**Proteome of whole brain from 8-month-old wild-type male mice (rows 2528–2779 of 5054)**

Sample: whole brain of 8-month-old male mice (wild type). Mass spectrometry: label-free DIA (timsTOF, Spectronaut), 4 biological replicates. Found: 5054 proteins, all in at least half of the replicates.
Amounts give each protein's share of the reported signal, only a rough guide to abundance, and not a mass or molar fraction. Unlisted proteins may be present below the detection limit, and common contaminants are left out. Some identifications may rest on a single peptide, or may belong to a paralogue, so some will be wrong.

Sorbitol dehydrogenase (Sord) [Q64442]: 35 ppm; ATP-dependent RNA helicase SUPV3L1, mitochondrial (Supv3l1) [Q80YD1]: 35 ppm; Kynurenine--oxoglutarate transaminase 3 (Kyat3) [Q71RI9]: 35 ppm; Rho GTPase-activating protein 26 (Arhgap26) [Q6ZQ82]: 35 ppm; Cysteine and histidine-rich domain-containing protein 1 (Chordc1) [Q9D1P4]: 35 ppm; Electroneutral sodium bicarbonate exchanger 1 (Slc4a8) [Q8JZR6]: 35 ppm; SURP and G-patch domain-containing protein 2 (Sugp2) [Q8CH09]: 35 ppm; Ubiquitin carboxyl-terminal hydrolase 47 (Usp47) [Q8BY87]: 35 ppm; Axin interactor, dorsalization-associated protein (Aida) [Q8C4Q6]: 35 ppm; Rho guanine nucleotide exchange factor 9 (Arhgef9) [Q3UTH8]: 35 ppm; Eukaryotic translation initiation factor 3 subunit I (Eif3i) [Q9QZD9]: 35 ppm; Trafficking protein particle complex subunit 10 (Trappc10) [Q3TLI0]: 35 ppm.
Volume-regulated anion channel subunit LRRC8A (Lrrc8a) [Q80WG5]: 35 ppm; Formin-like protein 2 (Fmnl2) [A2APV2]: 35 ppm; Transcription factor BTF3 homolog 4 (Btf3l4) [Q9CQH7]: 35 ppm; Probable thioesterase PNKD (Pnkd) [Q69ZP3]: 35 ppm; Synaptosomal-associated protein 23 (Snap23) [O09044]: 35 ppm; 4'-phosphopantetheine phosphatase (Pank4) [Q80YV4]: 35 ppm; Optic atrophy 3 protein homolog (Opa3) [Q505D7]: 35 ppm; DCC-interacting protein 13-beta (Appl2) [Q8K3G9]: 35 ppm; Protocadherin 10 (Pcdh10) [E9PX28]: 35 ppm; Mitochondrial carnitine/acylcarnitine carrier protein (Slc25a20) [Q9Z2Z6]: 35 ppm; Glutamate receptor ionotropic, NMDA 2A (Grin2a) [P35436]: 35 ppm; Disks large-associated protein 2 (Dlgap2) [Q8BJ42]: 35 ppm.
Tropomyosin 3, related sequence 7 (Tpm3-rs7) [D3Z2H9]: 35 ppm; Glutamyl aminopeptidase (Enpep) [P16406]: 35 ppm; Small ribosomal subunit protein eS26 (Rps26) [P62855]: 35 ppm; Tubulin-folding cofactor C (Tbcc) [A0A0R4J0M1]: 35 ppm; BOS complex subunit NCLN (Ncln) [Q8VCM8]: 34 ppm; Ephrin-B3 (Efnb3) [O35393]: 34 ppm; RNA-binding protein EWS (Ewsr1) [Q61545]: 34 ppm; Sodium/hydrogen exchanger 1 (Slc9a1) [Q61165]: 34 ppm; Voltage-gated potassium channel KCNC1 (Kcnc1) [P15388]: 34 ppm; Rab GTPase-activating protein 1-like (Rabgap1l) [A6H6A9]: 34 ppm; Serine/threonine-protein kinase 25 (Stk25) [Q9Z2W1]: 34 ppm; Major prion protein (Prnp) [P04925]: 34 ppm.
Neutral amino acid transporter A (Slc1a4) [O35874]: 34 ppm; Cyclin-dependent kinase-like 5 (Cdkl5) [A0A0G2JGW6]: 34 ppm; Secretory carrier-associated membrane protein 3 (Scamp3) [O35609]: 34 ppm; Eukaryotic translation initiation factor 3 subunit G (Eif3g) [Q9Z1D1]: 34 ppm; Sodium channel protein type 1 subunit alpha (Scn1a) [A2APX8]: 34 ppm; Arfaptin-2 (Arfip2) [Q8K221]: 34 ppm; Muscleblind-like protein 1 (Mbnl1) [Q9JKP5]: 34 ppm; Very-long-chain (3R)-3-hydroxyacyl-CoA dehydratase 3 (Hacd3) [Q8K2C9]: 34 ppm; COX assembly mitochondrial protein homolog (Cmc1) [Q9CPZ8]: 34 ppm; Frataxin, mitochondrial (Fxn) [O35943]: 34 ppm; NADH-ubiquinone oxidoreductase chain 5 (Mtnd5) [P03921]: 34 ppm; CREB-regulated transcription coactivator 1 (Crtc1) [Q68ED7]: 34 ppm.
Neuroendocrine protein 7B2 (Scg5) [P12961]: 34 ppm; Oligoribonuclease, mitochondrial (Rexo2) [Q9D8S4]: 34 ppm; Solute carrier family 7 member 14 (Slc7a14) [Q8BXR1]: 34 ppm; Ras-related protein Rab-31 (Rab31) [Q921E2]: 34 ppm; Dystrophia myotonica WD repeat-containing protein (Dmwd) [Q08274]: 34 ppm; Adenosine 5'-monophosphoramidase HINT3 (Hint3) [Q9CPS6]: 34 ppm; AP-3 complex subunit sigma-1 (Ap3s1) [Q9DCR2]: 34 ppm; Serine/threonine-protein kinase MARK1 (Mark1) [Q8VHJ5]: 34 ppm; Hydroxyacylglutathione hydrolase-like protein (Haghl) [Q9DB32]: 34 ppm; Carboxypeptidase D (Cpd) [O89001]: 34 ppm; ADP-ribosylation factor GTPase-activating protein 2 (Arfgap2) [Q99K28]: 34 ppm; Protein argonaute-2 (Ago2) [Q8CJG0]: 34 ppm.
IgLON family member 5 (Iglon5) [Q8HW98]: 34 ppm; Voltage-dependent P/Q-type calcium channel subunit alpha-1A (Cacna1a) [P97445]: 34 ppm; Vacuolar protein sorting-associated protein 18 homolog (Vps18) [Q8R307]: 34 ppm; Protein S100-A1 (S100a1) [P56565]: 34 ppm; Katanin p80 WD40 repeat-containing subunit B1 (Katnb1) [Q8BG40]: 34 ppm; Serine/threonine-protein kinase 24 (Stk24) [Q99KH8]: 34 ppm; Elongator complex protein 3 (Elp3) [Q9CZX0]: 34 ppm; Casein kinase I isoform gamma-3 (Csnk1g3) [Q8C4X2]: 33 ppm; Fructose-bisphosphate aldolase (Aldoart1) [A6ZI46]: 33 ppm; Trophoblast glycoprotein (Tpbg) [Q9Z0L0]: 33 ppm; Tubulin-specific chaperone D (Tbcd) [Q8BYA0]: 33 ppm; Protein kinase C and casein kinase II substrate protein 3 (Pacsin3) [Q99JB8]: 33 ppm.
BRI3-binding protein (Bri3bp) [Q8BXV2]: 33 ppm; Rab11 family-interacting protein 2 (Rab11fip2) [G3XA57]: 33 ppm; Carbonic anhydrase 4 (Ca4) [Q64444]: 33 ppm; U6 snRNA-associated Sm-like protein LSm6 (Lsm6) [P62313]: 33 ppm; Ankyrin repeat domain-containing protein 63 (Ankrd63) [A2ARS0]: 33 ppm; Scaffold attachment factor B1 (Safb) [D3YXK2]: 33 ppm; Teneurin-4 (Tenm4) [Q3UHK6]: 33 ppm; Leucine-rich repeat-containing protein 4B (Lrrc4b) [P0C192]: 33 ppm; ATP synthase mitochondrial F1 complex assembly factor 1 (Atpaf1) [Q811I0]: 33 ppm; Nicastrin (Ncstn) [P57716]: 33 ppm; Short-chain specific acyl-CoA dehydrogenase, mitochondrial (Acads) [Q07417]: 33 ppm; 1-acyl-sn-glycerol-3-phosphate acyltransferase alpha (Agpat1) [O35083]: 33 ppm.
DnaJ homolog subfamily B member 4 (Dnajb4) [Q9D832]: 33 ppm; Proline-rich transmembrane protein 2 (Prrt2) [E9PUL5]: 33 ppm; Tyrosine--tRNA ligase, mitochondrial (Yars2) [Q8BYL4]: 33 ppm; Glycogenin-1 (Gyg1) [Q9R062]: 33 ppm; Integrin beta-8 (Itgb8) [Q0VBD0]: 33 ppm; 2-methoxy-6-polyprenyl-1,4-benzoquinol methylase, mitochondrial (Coq5) [Q9CXI0]: 33 ppm; ADP-ribosylation factor-binding protein GGA1 (Gga1) [Q8R0H9]: 33 ppm; ATP-dependent RNA helicase DDX42 (Ddx42) [Q810A7]: 33 ppm; Protein PRRC2C (Prrc2c) [Q3TLH4]: 33 ppm; Superkiller complex protein 8 (Skic8) [Q9ERF3]: 33 ppm; Ester hydrolase C11orf54 homolog (Q91V76): 33 ppm; Arpin (Arpin) [Q9D0A3]: 33 ppm.
Splicing regulator ARVCF (Arvcf) [P98203]: 33 ppm; Phosphatidylinositol 4-kinase type 2-alpha (Pi4k2a) [Q2TBE6]: 33 ppm; Ras GTPase-activating protein-binding protein 1 (G3bp1) [P97855]: 33 ppm; Tetratricopeptide repeat protein 1 (Ttc1) [Q91Z38]: 33 ppm; Spartin (Spart) [Q8R1X6]: 33 ppm; Protein transport protein Sec16A (Sec16a) [E9QAT4]: 33 ppm; Alpha-ketoglutarate-dependent dioxygenase FTO (Fto) [Q8BGW1]: 33 ppm; Estradiol 17-beta-dehydrogenase 11 (Hsd17b11) [Q9EQ06]: 33 ppm; BRISC and BRCA1-A complex member 2 (Babam2) [Q8K3W0]: 33 ppm; Large ribosomal subunit protein eL34 (Rpl34) [Q9D1R9]: 33 ppm; Uroporphyrinogen decarboxylase (Urod) [P70697]: 33 ppm; DnaJ homolog subfamily B member 2 (Dnajb2) [Q9QYI5]: 33 ppm.
mRNA export factor (Rae1) [Q8C570]: 32 ppm; Calcipressin-1 (Rcan1) [Q9JHG6]: 32 ppm; Transport and Golgi organization protein 1 homolog (Mia3) [Q8BI84]: 32 ppm; ARF GTPase-activating protein GIT2 (Git2) [E9PVA6]: 32 ppm; Testis-specific Y-encoded-like protein 4 (Tspyl4) [Q8VD63]: 32 ppm; Zyxin (Zyx) [Q62523]: 32 ppm; Protein phosphatase 1G (Ppm1g) [Q61074]: 32 ppm; Phosphomannomutase 2 (Pmm2) [Q9Z2M7]: 32 ppm; Soluble lamin-associated protein of 75 kDa (Fam169a) [Q5XG69]: 32 ppm; Protein numb homolog (Numb) [Q9QZS3]: 32 ppm; Sphingomyelin phosphodiesterase (Smpd1) [Q04519]: 32 ppm; Dystrophin (Dmd) [P11531]: 32 ppm.
Coiled-coil domain-containing protein 92 (Ccdc92) [Q8VDN4]: 32 ppm; eIF5-mimic protein 2 (Bzw1) [Q9CQC6]: 32 ppm; Acetoacetyl-CoA synthetase (Aacs) [Q9D2R0]: 32 ppm; Son of sevenless homolog 1 (Sos1) [Q62245]: 32 ppm; Protocadherin 7 (Pcdh7) [A0A0A6YY83]: 32 ppm; Predicted gene 20521 (Gm20521) [D3Z5F7]: 32 ppm; Ubiquitin carboxyl-terminal hydrolase 8 (Usp8) [Q80U87]: 32 ppm; L-fucose kinase (Fcsk) [Q7TMC8]: 32 ppm; Ensconsin (Map7) [O88735]: 32 ppm; TP53-binding protein 1 (Tp53bp1) [P70399]: 32 ppm; FUN14 domain-containing protein 2 (Fundc2) [Q9D6K8]: 32 ppm; Cleavage stimulation factor subunit 2 (Cstf2) [Q8BIQ5]: 32 ppm.
Cold-inducible RNA-binding protein (Cirbp) [P60824]: 32 ppm; Chaperone Ric-8A (Ric8a) [Q3TIR3]: 32 ppm; Epidermal growth factor receptor kinase substrate 8 (Eps8) [Q08509]: 32 ppm; Integral membrane protein 2B (Itm2b) [O89051]: 32 ppm; Protein argonaute-1 (Ago1) [Q8CJG1]: 32 ppm; N-terminal EF-hand calcium-binding protein 1 (Necab1) [Q8BG18]: 32 ppm; Amyloid beta precursor like protein 2 (Aplp2) [Q06335]: 32 ppm; Tether containing UBX domain for GLUT4 (Aspscr1) [Q8VBT9]: 32 ppm; Wolframin (Wfs1) [P56695]: 32 ppm; WD repeat-containing protein 54 (Wdr54) [Q9R0D8]: 32 ppm; Putative lipid scramblase CLPTM1 (Clptm1) [Q8VBZ3]: 31 ppm; Large ribosomal subunit protein uL15m (Mrpl15) [Q9CPR5]: 31 ppm.
Guanine nucleotide-binding protein G(i) subunit alpha-3 (Gnai3) [Q9DC51]: 31 ppm; CDP-diacylglycerol--inositol 3-phosphatidyltransferase (Cdipt) [Q8VDP6]: 31 ppm; Serine/threonine-protein kinase 32C (Stk32c) [Q8QZV4]: 31 ppm; Rho guanine nucleotide exchange factor 33 (Arhgef33) [Q8BW86]: 31 ppm; Ribosomal protein S6 kinase alpha-5 (Rps6ka5) [Q8C050]: 31 ppm; ADP-ribosylation factor 6 (Arf6) [P62331]: 31 ppm; NADH dehydrogenase [ubiquinone] 1 alpha subcomplex assembly factor 2 (Ndufaf2) [Q59J78]: 31 ppm; Serine/threonine-protein phosphatase 6 regulatory subunit 1 (Ppp6r1) [Q7TSI3]: 31 ppm; Voltage-dependent calcium channel gamma-2 subunit (Cacng2) [O88602]: 31 ppm; LysM and putative peptidoglycan-binding domain-containing protein 2 (Lysmd2) [G3X915]: 31 ppm; DNA-directed RNA polymerase II subunit GRINL1A (Polr2m) [A0A3B2WBC6]: 31 ppm; Phosphatidylinositol 3-kinase catalytic subunit type 3 (Pik3c3) [Q6PF93]: 31 ppm.
E3 ubiquitin-protein ligase HECTD3 (Hectd3) [Q3U487]: 31 ppm; Acetylcholinesterase (Ache) [P21836]: 31 ppm; Serine/threonine-protein phosphatase 4 catalytic subunit (Ppp4c) [P97470]: 31 ppm; Trafficking protein particle complex subunit 12 (Trappc12) [Q8K2L8]: 31 ppm; Regulation of nuclear pre-mRNA domain-containing protein 1B (Rprd1b) [Q9CSU0]: 31 ppm; Proton myo-inositol cotransporter (Slc2a13) [Q3UHK1]: 31 ppm; Iron-sulfur cluster assembly 1 homolog, mitochondrial (Isca1) [Q9D924]: 31 ppm; Protein FAM98A (Fam98a) [Q3TJZ6]: 31 ppm; MICOS complex subunit MIC13 (Micos13) [Q8R404]: 31 ppm; SERPINE1 mRNA-binding protein 1 (Serbp1) [Q9CY58]: 31 ppm; Purkinje cell protein 2 (Pcp2) [P12660]: 31 ppm; ADP-ribosylation factor-like protein 8B (Arl8b) [Q9CQW2]: 31 ppm.
Protein RCC2 (Rcc2) [Q8BK67]: 31 ppm; GTP-binding protein Rheb (Rheb) [Q921J2]: 31 ppm; 1,5-anhydro-D-fructose reductase (Akr1e2) [Q9DCT1]: 31 ppm; Prenylcysteine oxidase 1-like (Pcyox1l) [Q8C7K6]: 31 ppm; Apoptosis regulator BAX (Bax) [Q07813]: 31 ppm; TBC domain-containing protein kinase-like protein (Tbck) [Q8BM85]: 31 ppm; Dedicator of cytokinesis protein 7 (Dock7) [Q8R1A4]: 31 ppm; Sequestosome-1 (Sqstm1) [Q64337]: 31 ppm; Intraflagellar transport protein 22 homolog (Ift22) [Q9DAI2]: 31 ppm; Threonine--tRNA ligase, mitochondrial (Tars2) [Q3UQ84]: 31 ppm; Scaffold protein ILK (Ilk) [O55222]: 31 ppm; Actin-histidine N-methyltransferase (Setd3) [Q91WC0]: 30 ppm.
E3 ubiquitin-protein ligase HECW2 (Hecw2) [Q6I6G8]: 30 ppm; Ras-related protein Rab-27B (Rab27b) [Q99P58]: 30 ppm; VPS35 endosomal protein-sorting factor-like (Vps35l) [Q8BWQ6]: 30 ppm; Sorting nexin-17 (Snx17) [Q8BVL3]: 30 ppm; FSD1-like protein (Fsd1l) [Q8BYN5]: 30 ppm; Dual specificity protein phosphatase 15 (Dusp15) [Q8R4V2]: 30 ppm; Major vault protein (Mvp) [Q9EQK5]: 30 ppm; Junction plakoglobin (Jup) [Q02257]: 30 ppm; PI-PLC X domain-containing protein 3 (Plcxd3) [Q8BLJ3]: 30 ppm; Single-stranded DNA-binding protein, mitochondrial (Ssbp1) [Q8R2K3]: 30 ppm; Leucyl-cystinyl aminopeptidase (Lnpep) [Q8C129]: 30 ppm; Mesencephalic astrocyte-derived neurotrophic factor (Manf) [Q9CXI5]: 30 ppm.
Pleckstrin homology domain-containing family B member 1 (Plekhb1) [Q9QYE9]: 30 ppm; 1-acyl-sn-glycerol-3-phosphate acyltransferase delta (Agpat4) [Q8K4X7]: 30 ppm; Geranylgeranyl pyrophosphate synthase (Ggps1) [Q9WTN0]: 30 ppm; Cytosolic purine 5'-nucleotidase (Nt5c2) [Q3V1L4]: 30 ppm; Glutathione S-transferase Mu 2 (Gstm2) [P15626]: 30 ppm; Ras-related GTP-binding protein B (Rragb) [Q6NTA4]: 30 ppm; Secretogranin-1 (Chgb) [P16014]: 30 ppm; Eukaryotic translation initiation factor 3 subunit K (Eif3k) [Q9DBZ5]: 30 ppm; Zinc transporter ZIP12 (Slc39a12) [Q5FWH7]: 30 ppm; Polyadenylate-binding protein (Pabpc4) [A3KFU5]: 30 ppm; Calcium-regulated heat stable protein 1 (Carhsp1) [Q9CR86]: 30 ppm; CD9 antigen (Cd9) [P40240]: 30 ppm.
PDZ and LIM domain protein 5 (Pdlim5) [Q8CI51]: 30 ppm; RAS protein activator-like 2 (Rasal2) [D3YUS5]: 30 ppm; F-box only protein 22 (Fbxo22) [Q78JE5]: 30 ppm; 3',5'-cyclic-AMP phosphodiesterase 4D (Pde4d) [Q01063]: 30 ppm; Elongator complex protein 2 (Elp2) [Q91WG4]: 30 ppm; T-cell immunomodulatory protein (Itfg1) [Q99KW9]: 30 ppm; KH domain-containing, RNA-binding, signal transduction-associated protein 3 (Khdrbs3) [Q9R226]: 30 ppm; Double zinc ribbon and ankyrin repeat-containing protein 1 (Dzank1) [Q8C008]: 30 ppm; Ras-related protein Rab-3B (Rab3b) [Q9CZT8]: 30 ppm; Complement C1q subcomponent subunit C (C1qc) [Q02105]: 30 ppm; DnaJ homolog subfamily C member 7 (Dnajc7) [Q9QYI3]: 30 ppm; NADH-ubiquinone oxidoreductase chain 1 (Mtnd1) [P03888]: 29 ppm.
NAD-dependent protein deacylase sirtuin-5, mitochondrial (Sirt5) [Q8K2C6]: 29 ppm; Glucose-fructose oxidoreductase domain-containing protein 1 (Gfod1) [Q3UHD2]: 29 ppm; Trafficking protein particle complex subunit 4 (Trappc4) [Q9ES56]: 29 ppm; A-type potassium channel modulatory protein KCNIP2 (Kcnip2) [Q9JJ69]: 29 ppm; Sodium/potassium/calcium exchanger 2 (Slc24a2) [Q8BUN9]: 29 ppm; Tensin 1 (Tns1) [A0A087WQM0]: 29 ppm; NAD(P)H oxidoreductase RTN4IP1, mitochondrial (Rtn4ip1) [Q924D0]: 29 ppm; Non-specific serine/threonine protein kinase (Mark3) [A0A1Y7VNZ6]: 29 ppm; Casein kinase I isoform alpha (Csnk1a1) [Q8BK63]: 29 ppm; Ras-related protein Rab-9A (Rab9a) [Q9R0M6]: 29 ppm; Protein-glutamine gamma-glutamyltransferase 2 (Tgm2) [P21981]: 29 ppm; TBC1 domain family member 15 (Tbc1d15) [Q9CXF4]: 29 ppm.
Collagen alpha-1(IV) chain (Col4a1) [P02463]: 29 ppm; Dehydrogenase/reductase SDR family member 7B (Dhrs7b) [Q99J47]: 29 ppm; Disintegrin and metalloproteinase domain-containing protein 10 (Adam10) [O35598]: 29 ppm; HEAT repeat-containing protein 5B (Heatr5b) [Q8C547]: 29 ppm; Regulator of G-protein-signaling 17 (Rgs17) [G5E8E0]: 29 ppm; Apoptosis-stimulating of p53 protein 1 (Ppp1r13b) [Q62415]: 29 ppm; RNA helicase (Ddx19b) [Q8R3C7]: 29 ppm; Syntaxin-16 (Stx16) [Q8BVI5]: 29 ppm; Transforming acidic coiled-coil-containing protein 1 (Tacc1) [Q6Y685]: 29 ppm; Oxygen-dependent coproporphyrinogen-III oxidase, mitochondrial (Cpox) [P36552]: 29 ppm; CUGBP Elav-like family member 4 (Celf4) [Q7TSY6]: 29 ppm; Chimaerin (Chn2) [Q3V2R3]: 29 ppm.
Solute carrier family 12 member 9 (Slc12a9) [Q99MR3]: 29 ppm; RAC-gamma serine/threonine-protein kinase (Akt3) [Q9WUA6]: 29 ppm; Ras association (RalGDS/AF-6) and pleckstrin homology domains 1 (Raph1) [F2Z3U3]: 29 ppm; Small ribosomal subunit protein uS19 (Rps15) [P62843]: 29 ppm; PiggyBac transposable element-derived protein 5 (Pgbd5) [D3YZI9]: 29 ppm; Prefoldin subunit 4 (Pfdn4) [E9Q6U4]: 29 ppm; Gamma-glutamylcyclotransferase (Ggct) [Q9D7X8]: 29 ppm; Mitochondrial uncoupling protein 4 (Slc25a27) [Q9D6D0]: 29 ppm; Golgin subfamily A member 7B (GOLGA7B) [Q9D428]: 29 ppm; Hsp70-binding protein 1 (Hspbp1) [Q99P31]: 29 ppm; Cdc42 effector protein 1 (Cdc42ep1) [Q91W92]: 29 ppm; N-terminal kinase-like protein (Scyl1) [Q9EQC5]: 29 ppm.